== Arabidopsis thaliana TL20.3, Thylakoid lumenal protein TL20.3, chloroplastic ==

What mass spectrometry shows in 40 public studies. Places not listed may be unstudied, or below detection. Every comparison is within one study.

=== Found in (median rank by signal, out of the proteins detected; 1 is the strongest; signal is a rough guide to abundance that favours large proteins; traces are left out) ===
  leaf epidermis (Arabidopsis thaliana with Fusarium graminearum) — #990 of 3600 (1 study)
  leaf — #840 of 2500 (13 studies, middle half 680 to 1200)
  leaf epidermis — #1100 of 3700 (1 study)
  rosette — #1500 of 4600 (2 studies, 1400 to 1700)
  seedling — #1600 of 4100 (14 studies, middle half 1400 to 2200)
  whole plant — #2000 of 4800 (4 studies, 1100 to 2900)
  shoot — #2000 of 4100 (4 studies, 1900 to 2300)

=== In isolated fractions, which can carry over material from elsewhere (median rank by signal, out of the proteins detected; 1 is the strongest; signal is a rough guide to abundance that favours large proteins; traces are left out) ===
  shoot, thylakoids — #200 of 2600 (1 study)
  leaf, chloroplasts — #310 of 1400 (1 study)
  leaf, thylakoid membranes — #360 of 1500 (2 studies, 290 to 430)

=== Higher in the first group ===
  leaves of 5-week-old Arabidopsis thaliana Col-0 plants | deg1 mutant vs wild type, normal light | 1.6x (n=4)
  rosettes of Arabidopsis thaliana Col-0 plants grown in 12 h light/12 h dark | lhy cca1 mutant vs wild type, both at 0 min twilight | 2.4x (n=3)
  rosettes of Arabidopsis thaliana Col-0 plants grown in 12 h light/12 h dark | lhy cca1 mutant vs wild type, both at 15 min twilight | 2.2x (n=4)
  rosettes of Arabidopsis thaliana Col-0 plants grown in 12 h light/12 h dark | lhy cca1 mutant vs wild type, both at 60 min twilight | 2x (n=4)
  rosettes of Arabidopsis thaliana Col-0 plants grown in 12 h light/12 h dark | lhy cca1 mutant vs wild type, both at 90 min twilight | 2.2x (n=4)
  whole seedlings of Arabidopsis thaliana Col-0 grown 3 days in the dark | 24 h white light vs 0 h (etiolated) | 2.4x (n=3)
  whole seedlings of Arabidopsis thaliana Col-0 grown 3 days in the dark | 48 h white light vs 0 h (etiolated) | 4.2x (n=3)
  whole seedlings of Arabidopsis thaliana Col-0 grown 3 days in the dark | 72 h white light vs 0 h (etiolated) | 4.8x (n=3)
  whole seedlings of Arabidopsis thaliana Col-0 grown 3 days in the dark | 96 h white light vs 0 h (etiolated) | 5.2x (n=3)
  15-day-old Arabidopsis thaliana Col-0 seedlings grown on MS agar with 1% sucrose | deg1 mutant vs wild type at 0 h | 1.8x (n=5)
  15-day-old Arabidopsis thaliana Col-0 seedlings grown on MS agar with 1% sucrose | deg1 mutant vs wild type after 24 h in liquid medium | 2.2x (n=5)

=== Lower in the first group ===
  rosette leaves of 7-week-old Arabidopsis thaliana Col-0 plants grown in short days | gnat7 knockout vs wild type | 1.5x (n=4)
  seedlings of Arabidopsis thaliana Col-0 | gun1-101 clpc1 double mutant (20 days) vs wild type (11 days) | 3.6x (n=3)
  seedlings of Arabidopsis thaliana Col-0 | 150 mM NaCl for 2 days vs untreated, in Col-0 | 2.8x (n=3)
  whole Arabidopsis thaliana plants | var1-1 mutant vs wild type, under cold stress at 12 °C | 15x (n=3)
  shoots of 14-day-old Arabidopsis thaliana seedlings grown on MS Gelzan plates | proUBQ10::sfGFP-MfnG (OMY-producing) vs wild type | 1.7x (n=3)
  Arabidopsis thaliana Col-0 plants | carbon starvation vs control with carbon | 3.1x (n=4)
  Arabidopsis thaliana Col-0 plants | nitrogen starvation vs control with nitrogen | 1.8x (n=4)
  Arabidopsis thaliana plants | carbon starvation vs control with carbon, in atg5 knockout | 1.7x (n=4)
  Arabidopsis thaliana plants | nitrogen starvation vs control with nitrogen, in atg5 knockout | 9.1x (n=4); this study has 3 more such comparisons